C-reactive protein (CRP), Sus scrofa

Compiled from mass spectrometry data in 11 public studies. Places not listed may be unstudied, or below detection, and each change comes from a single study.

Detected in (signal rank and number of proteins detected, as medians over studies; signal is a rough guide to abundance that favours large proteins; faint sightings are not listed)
  blood plasma | rank 160 of 1000 (1 study)
  duodenum | rank 520 of 3500 (1 study)
  blood serum | rank 180 of 320 (1 study)
  artery | rank 640 of 2100 (1 study)
  lung upper lobe | rank 1100 of 2900 (1 study)
  sperm | rank 800 of 1300 (1 study)
  distal colon | rank 1300 of 3200 (1 study)
  lung lower lobe | rank 1700 of 3200 (1 study)
  lung | rank 2400 of 6100 (1 study)
  pituitary gland | rank 3000 of 6400 (1 study)
  right atrium | rank 3100 of 5200 (1 study)
  left atrium | rank 3600 of 5200 (1 study)

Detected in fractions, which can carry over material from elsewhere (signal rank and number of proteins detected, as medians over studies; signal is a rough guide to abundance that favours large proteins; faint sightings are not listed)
  blood plasma, depleted of abundant proteins | rank 55 of 1100 (1 study)
  artery, decellularized extracellular matrix | rank 720 of 2400 (1 study)

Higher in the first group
  backfat of Ningxiang barrow pigs | 240 days vs 60 days of age | 2.8× (n=3)
  backfat of Ningxiang barrow pigs | 360 days vs 60 days of age | 2× (n=3)

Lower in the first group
  blood plasma of female Yorkshire pigs depleted of abundant proteins, 36 h into the experiment | abdominal sepsis with early APRV vs sham laparotomy | 2.4× (n=4)